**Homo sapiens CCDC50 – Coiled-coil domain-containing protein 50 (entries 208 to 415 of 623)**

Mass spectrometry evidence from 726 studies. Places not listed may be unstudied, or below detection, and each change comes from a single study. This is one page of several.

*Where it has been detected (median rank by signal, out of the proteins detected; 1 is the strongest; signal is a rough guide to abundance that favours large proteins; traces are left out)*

  NCI-H1650 cells  no. 1800 of 3300 (1 study)
  iPSC-derived retinal pigment epithelium  no. 2800 of 7600 (1 study)
  OCI-AML2 cells  no. 2100 of 4400 (2 studies, 1600 to 2700)
  iPSC-derived macrophages  no. 2700 of 7200 (2 studies, 2600 to 2800)
  adrenal gland  no. 2700 of 6900 (2 studies, 1800 to 3600)
  NT2-D1 cells  no. 2200 of 4800 (1 study)
  UM-UC-3 cells  no. 2300 of 5200 (1 study)
  KCNR cells  no. 3000 of 8700 (1 study)
  Caki-1 cells  no. 1900 of 3400 (1 study)
  pancreatic neuroendocrine neoplasm  no. 2700 of 7000 (1 study)
  neurons  no. 2500 of 5800 (1 study)
  BT-20 cells  no. 2900 of 8100 (1 study)
  SK-MEL-239 cells  no. 2200 of 4700 (1 study)
  C-28/I2 cells  no. 2000 of 3800 (1 study)
  QH cells  no. 1900 of 3500 (1 study)
  WPMY-1 cells  no. 1800 of 3100 (1 study)
  pancreatic tumor  no. 3000 of 8200 (2 studies, 2700 to 3200)
  Huh-7 Lunet cells  no. 1700 of 2700 (1 study)
  22Rv1 cells  no. 2500 of 6000 (3 studies, 2500 to 3800)
  SW480 cells  no. 2800 of 7400 (6 studies, 2100 to 3600)
  aortic valve  no. 2000 of 3800 (1 study)
  NLF cells  no. 2000 of 3600 (1 study)
  HEK293A cells  no. 2200 of 4400 (1 study)
  MIA PaCa-2 cells  no. 2600 of 6100 (7 studies, 1700 to 4700)
  liver metastasis  no. 2800 of 7000 (1 study)
  OKF6/TERT1 cells  no. 2100 of 4100 (1 study)
  NB1 cells  no. 3000 of 8300 (2 studies, 2400 to 3700)
  SUM159PT cells  no. 2500 of 5600 (5 studies, 1300 to 2900)
  cortical organoids  no. 2500 of 5400 (2 studies, 2300 to 2600)
  tumor pericytes  no. 2500 of 5600 (1 study)
  left ventricle  no. 2500 of 5600 (4 studies, 2000 to 2500)
  Huh7 cells (Homo sapiens with Severe acute respiratory syndrome coronavirus 2)  no. 2600 of 5900 (2 studies, 2400 to 2800)
  H460 cells  no. 2700 of 6500 (1 study)
  HAP1 cells  no. 2800 of 7100 (9 studies, middle half 2300 to 3500)
  H4 cells  no. 2400 of 5100 (1 study)
  pancreatic cancer cells  no. 2800 of 7000 (2 studies, 2100 to 3600)
  Ewing sarcoma xenograft tumors (Homo sapiens with Mus musculus)  no. 2500 of 5600 (1 study)
  293T cells (Homo sapiens with Severe acute respiratory syndrome coronavirus 2)  no. 2900 of 7600 (1 study)
  breast  no. 2600 of 5900 (1 study)
  NCI-H2030 cells  no. 2500 of 5600 (2 studies, 1800 to 3300)
  OE33 cells  no. 2100 of 3700 (1 study)
  HPNE cells  no. 2400 of 4900 (1 study)
  astrocytes (Homo sapiens with Severe acute respiratory syndrome coronavirus 2)  no. 2500 of 5600 (1 study)
  SH-SY5Y cells  no. 3000 of 7500 (11 studies, middle half 2600 to 3700)
  RCC4 cells  no. 2700 of 6300 (1 study)
  A375 cells  no. 2700 of 6200 (10 studies, middle half 2500 to 3200)
  peripheral blood mononuclear cells  no. 2700 of 6100 (4 studies, 2000 to 4600)
  frontal lobe  no. 1800 of 2900 (1 study)
  293T cells  no. 3000 of 7600 (1 study)
  LPS141 cells  no. 2800 of 6600 (1 study)
  trophectoderm-like cells  no. 3200 of 8600 (1 study)
  HK-2 cells  no. 2400 of 4600 (2 studies, 1600 to 3100)
  NCI-H660 cells  no. 3400 of 9500 (1 study)
  HBEC3-KT cells  no. 2400 of 4600 (1 study)
  iPSC-derived midbrain dopaminergic neurons  no. 2900 of 6800 (2 studies, 2700 to 3000)
  NCI-H292 cells  no. 2700 of 6000 (1 study)
  left atrium  no. 2500 of 5300 (1 study)
  AC16 cells (Homo sapiens with Severe acute respiratory syndrome coronavirus 2)  no. 2300 of 4400 (1 study)
  patient-derived glioblastoma cells  no. 2200 of 4100 (1 study)
  proximal tubular epithelial cells  no. 2800 of 6400 (1 study)
  HFFF2 cells (Homo sapiens with Human betaherpesvirus 5)  no. 2900 of 6800 (1 study)
  femoral artery  no. 2100 of 3600 (1 study)
  T-REx-293 cells  no. 3300 of 8900 (1 study)
  ERα-CALUX cells  no. 2400 of 4700 (1 study)
  pleura  no. 2600 of 5500 (1 study)
  chronic lymphocytic leukemia cells  no. 2200 of 3800 (3 studies, 2000 to 2200)
  tumor  no. 2800 of 6200 (1 study)
  cytotrophoblast progenitor cells  no. 1900 of 2900 (1 study)
  SET-2 cells  no. 2700 of 5900 (1 study)
  OPM-2 cells  no. 3200 of 8100 (1 study)
  NCI-H1568 cells  no. 3000 of 7200 (1 study)
  MAST109 cells  no. 3300 of 8700 (1 study)
  SaOS-2 cells  no. 2600 of 5400 (2 studies, 2200 to 3000)
  mammary epithelial and breast cancer cell lines  no. 2300 of 4300 (1 study)
  monocytes  no. 2200 of 3900 (1 study)
  colon cancer cells  no. 2800 of 6100 (1 study)
  HFFF-TERT fibroblasts  no. 2900 of 6900 (2 studies, 2500 to 3400)
  AMO-1 cells  no. 2600 of 5300 (1 study)
  A549-ACE2 cells (Homo sapiens with Severe acute respiratory syndrome-related coronavirus)  no. 2700 of 5700 (1 study)
  HFF-1 cells  no. 2500 of 4700 (4 studies, 1900 to 2700)
  colon submucosa/wall  no. 2000 of 3000 (1 study)
  myocardium  no. 2800 of 6000 (1 study)
  keratinocytes  no. 2300 of 4100 (4 studies, 1500 to 2700)
  A431 cells  no. 3200 of 8000 (2 studies, 2100 to 4300)
  OVCAR-8 cells  no. 2900 of 6300 (2 studies, 2800 to 2900)
  astrocytes (Homo sapiens with Human immunodeficiency virus 1 with Severe acute respiratory syndrome coronavirus 2)  no. 2700 of 5600 (1 study)
  COR-L24 cells  no. 3400 of 8500 (1 study)
  ECRF24 cells  no. 2100 of 3300 (1 study)
  JeKo-1 cells  no. 2700 of 5500 (1 study)
  RS4;11 cells  no. 2800 of 5800 (1 study)
  retinal pigment epithelium  no. 3100 of 7100 (1 study)
  HEK293 cells  no. 3100 of 7100 (28 studies, middle half 2700 to 3400)
  HepG2 cells  no. 3200 of 7400 (14 studies, middle half 2600 to 3800)
  Huh7 cells (Homo sapiens with MERS coronavirus)  no. 3100 of 6900 (1 study)
  OMM2.5 cells  no. 2100 of 3400 (1 study)
  LNCaP cells  no. 3000 of 6600 (3 studies, 2400 to 3700)
  iPSC-derived cortical neurons  no. 2700 of 5500 (2 studies, 2300 to 3200)
  HFFF-TERT fibroblasts (Homo sapiens with Vaccinia virus)  no. 3100 of 6900 (2 studies, 2700 to 3500)
  MEG-01 cells  no. 3200 of 7300 (2 studies, 2600 to 3800)
  monocyte-derived macrophages  no. 2800 of 5700 (4 studies, 2100 to 3900)
  colorectal tumor  no. 3700 of 10000 (1 study)
  HGEK-16 gingival keratinocytes (Homo sapiens with Aggregatibacter actinomycetemcomitans)  no. 2200 of 3300 (1 study)
  lung  no. 2700 of 5300 (6 studies, 660 to 4800)
  HCT116 cells  no. 3100 of 6700 (19 studies, middle half 2500 to 3900)
  LUHMES cells  no. 2600 of 4700 (2 studies, 1900 to 3300)
  Burkitt lymphoma tumor  no. 2600 of 4900 (1 study)
  QBI-293 cells  no. 3200 of 7000 (1 study)
  BT40 cells  no. 2600 of 4600 (1 study)
  pancreatic stroma  no. 2800 of 5300 (1 study)
  SKM-1 cells  no. 3000 of 6000 (1 study)
  liver  no. 3000 of 6000 (6 studies, 1900 to 4000)
  HGEK-16 gingival keratinocytes (Homo sapiens with Aggregatibacter aphrophilus)  no. 2200 of 3300 (1 study)
  exocrine pancreas parenchyma  no. 2900 of 5900 (1 study)
  HT-29 cells  no. 3400 of 8000 (4 studies, 1600 to 5700)
  Mast97 cells  no. 3600 of 8700 (1 study)
  SiHa cells (Homo sapiens with Human papillomavirus type 16)  no. 2400 of 3900 (1 study)
  pancreas  no. 3000 of 6200 (3 studies, 2900 to 3700)
  HEK293T cells  no. 3200 of 7000 (18 studies, middle half 2500 to 3700)
  OCI-AML5 cells  no. 2900 of 5900 (1 study)
  HFF-1 cells (Homo sapiens with Monkeypox virus)  no. 2100 of 3000 (1 study)
  TT cells  no. 3500 of 8100 (1 study)
  SK-N-SH cells (Homo sapiens with Severe acute respiratory syndrome coronavirus 2)  no. 2600 of 4600 (1 study)
  Ishikawa cells  no. 3200 of 6800 (1 study)
  bone marrow mesenchymal stromal cells  no. 2700 of 4800 (2 studies)
  gingival fibroblasts (Homo sapiens with Human alphaherpesvirus 1)  no. 2800 of 5200 (1 study)
  MCF7 and T47D cells  no. 3400 of 7400 (1 study)
  HL-60 cells  no. 3000 of 5800 (2 studies, 2800 to 3100)
  telencephalic organoids  no. 3000 of 5900 (1 study)
  iPSC-derived astrocytes  no. 3300 of 6900 (2 studies, 3000 to 3500)
  ES-2 cells  no. 2700 of 4800 (1 study)
  valve interstitial cells  no. 3400 of 7600 (1 study)
  bone marrow stromal stem cells  no. 2400 of 3700 (1 study)
  glioblastoma stem cells  no. 2300 of 3400 (1 study)
  fibroblasts (Homo sapiens with Human betaherpesvirus 5)  no. 3300 of 6900 (1 study)
  BT-474 cells  no. 3400 of 7300 (2 studies, 2500 to 4300)
  thoracic aorta  no. 3300 of 6800 (1 study)
  NCI-H929 cells  no. 3700 of 8500 (1 study)
  SK-N-BE(2) cells  no. 3200 of 6600 (2 studies, 2600 to 3800)
  A549 cells  no. 3400 of 7300 (16 studies, middle half 2800 to 3800)
  HEL92.1.7 cells  no. 3100 of 5800 (1 study)
  ovarian tumor  no. 3500 of 7300 (3 studies, 3000 to 3800)
  SCC13 cells  no. 2700 of 4400 (1 study)
  VCaP cells  no. 3400 of 7100 (1 study)
  colon organoids  no. 3500 of 7500 (1 study)
  glioblastoma cells  no. 3500 of 7200 (3 studies, 2600 to 3800)
  DLD-1 cells  no. 3000 of 5200 (6 studies, 1300 to 3600)
  KG-1 cells  no. 3200 of 6000 (1 study)
  MM.1S cells  no. 3100 of 5600 (8 studies, middle half 2300 to 3600)
  HPAF-II cells  no. 2900 of 4900 (1 study)
  hippocampal graft (Homo sapiens with Mus musculus)  no. 3600 of 7600 (1 study)
  OV81.2 cells  no. 3500 of 7200 (1 study)
  colon goblet cells  no. 3400 of 6800 (1 study)
  brain  no. 3100 of 5500 (2 studies, 2300 to 3900)
  PEO1 cells  no. 3300 of 6300 (1 study)
  choroid plexus organoids  no. 3300 of 6300 (1 study)
  lung tumor  no. 3500 of 6800 (2 studies, 3100 to 3900)
  EOL-1 cells  no. 3200 of 5900 (1 study)
  breast tumor  no. 3000 of 4900 (3 studies, 2200 to 3000)
  T47D cells  no. 3200 of 5700 (4 studies, 2400 to 4000)
  SW1990 cells  no. 3600 of 7000 (1 study)
  VL-17A cells  no. 3300 of 6100 (1 study)
  HMC3 cells  no. 3900 of 8100 (2 studies, 2900 to 4800)
  OVCAR-3 cells  no. 4000 of 8700 (2 studies, 3500 to 4500)
  EBC-1 cells  no. 3600 of 7100 (1 study)
  interventricular septum  no. 3200 of 5400 (1 study)
  T2 cells  no. 3000 of 4700 (1 study)
  stem cell-derived cerebral organoids  no. 3200 of 5600 (1 study)
  naive pluripotent stem cells  no. 2900 of 4300 (1 study)
  colon  no. 3000 of 4800 (3 studies, 2400 to 3100)
  HEK293T cells (Homo sapiens with Severe acute respiratory syndrome coronavirus 2)  no. 3200 of 5200 (1 study)
  HFF-1 cells (Homo sapiens with Human betaherpesvirus 5)  no. 3100 of 5100 (1 study)
  THP-1 macrophages  no. 3100 of 5200 (2 studies, 2900 to 3400)
  cultured breast cell line  no. 3700 of 6900 (1 study)
  MCF-7 cells  no. 3800 of 7200 (11 studies, middle half 3300 to 4100)
  HEK293 Flp-In cells  no. 4100 of 8400 (1 study)
  K029A cells  no. 3600 of 6600 (1 study)
  embryonic stem cells  no. 4000 of 8100 (4 studies, 1900 to 4600)
  HFFF-TERT fibroblasts (Homo sapiens with Human betaherpesvirus 5)  no. 3700 of 7000 (2 studies, 3200 to 4300)
  OVSAHO cells  no. 3200 of 5000 (1 study)
  craniopharyngioma  no. 3300 of 5300 (1 study)
  induced hepatocytes  no. 3400 of 5900 (1 study)
  iPSC-derived endothelial cells  no. 3700 of 6700 (1 study)
  OECM-1 cells  no. 3700 of 6700 (1 study)
  Kasumi-1 cells  no. 3200 of 5000 (2 studies, 2500 to 4000)
  PNT1A cells  no. 3300 of 5300 (1 study)
  N/TERT keratinocytes  no. 3100 of 4700 (1 study)
  Flp-In 293 cells  no. 4000 of 7700 (1 study)
  KURAMOCHI cells  no. 3300 of 5100 (1 study)
  LM3 cells  no. 3300 of 5300 (1 study)
  EGI-1 cells  no. 3500 of 5800 (1 study)
  AML cells  no. 3800 of 6600 (1 study)
  NB4 cells  no. 3600 of 6000 (1 study)
  AGS cells  no. 3700 of 6400 (2 studies, 3500 to 3900)
  iPSC-derived midbrain progenitor cells  no. 3800 of 6700 (1 study)
  iPSC-derived microglia  no. 3800 of 6700 (2 studies, 3600 to 4000)
  THP-1 cells  no. 3700 of 6200 (3 studies, 3100 to 3900)
  anterior lens capsule  no. 3500 of 5500 (1 study)
  T cells  no. 3400 of 5100 (1 study)
  SU.86.86 cells  no. 4200 of 7900 (1 study)
  SK-N-BE(2)-C cells  no. 3300 of 4700 (1 study)
  hepatic stellate cells  no. 3800 of 6400 (1 study)
  RPMI-8226 cells  no. 3800 of 6200 (2 studies, 2700 to 4800)
  cardiac organoids  no. 3900 of 6600 (1 study)
  A549 cells (Homo sapiens with Simian adenovirus Y25 with Severe acute respiratory syndrome coronavirus 2)  no. 3900 of 6400 (1 study)
  A549 cells (Homo sapiens with Influenza A virus)  no. 4600 of 8800 (2 studies, 3800 to 5300)
  prostate cancer cells  no. 4400 of 8400 (2 studies, 4400 to 4500)
  DKFZ-BT66 cells  no. 3700 of 5700 (1 study)
  low-grade serous ovarian carcinoma cell lines  no. 3700 of 5500 (1 study)